## Escherichia coli yidR (Uncharacterized protein YidR) [P31455]

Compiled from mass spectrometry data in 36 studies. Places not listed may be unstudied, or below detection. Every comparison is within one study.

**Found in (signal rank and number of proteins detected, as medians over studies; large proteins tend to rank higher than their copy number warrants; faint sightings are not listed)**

cultured cells (Escherichia coli with Piromyces finnis) | no. 720 of 1600 (1 study)
cultured cells | no. 990 of 2000 (33 studies, middle half 810 to 1400)
biofilm | no. 1300 of 2400 (1 study)
cultured cells (Escherichia coli with Escherichia virus T7) | no. 1800 of 2700 (1 study)

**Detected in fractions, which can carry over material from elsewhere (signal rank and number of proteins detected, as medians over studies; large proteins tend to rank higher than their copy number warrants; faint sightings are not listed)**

cultured cells, extracellular vesicles | no. 190 of 750 (1 study)
cultured cells, soluble fraction | no. 390 of 2100 (1 study)
cultured cells, insoluble fraction | no. 580 of 2100 (1 study)

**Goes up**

early stationary phase vs exponential phase, in Escherichia coli K-12 DH5α cells grown in M9LB medium: 1.4x (n=3)
exponential phase vs lag phase, in OOPS interphase (protein-RNA adducts) from UV-cross-linked Escherichia coli K-12 DH5α cells grown in M9LB medium: 1.3x (n=3)
early stationary phase vs exponential phase, in OOPS interphase (protein-RNA adducts) from UV-cross-linked Escherichia coli K-12 DH5α cells grown in M9LB medium: 1.4x (n=3)
hfq deletion vs wild type, in Escherichia coli K-12 MG1655 cells grown in Gutnick minimal medium and nitrogen-starved for 24 h: 1.7x (n=3)

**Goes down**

sdsR deletion vs wild type, in Escherichia coli K-12 MG1655 cells grown in Gutnick minimal medium and nitrogen-starved for 24 h: 1.8x (n=3)
glucose plus casamino acids vs glucose only, argR deletion, in Escherichia coli BW25113 cells grown in M9 minimal medium: 1.5x (n=3)

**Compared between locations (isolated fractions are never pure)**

outer membrane vesicles vs parent whole bacteria, in Escherichia coli cultured cells: 11x higher (n=3)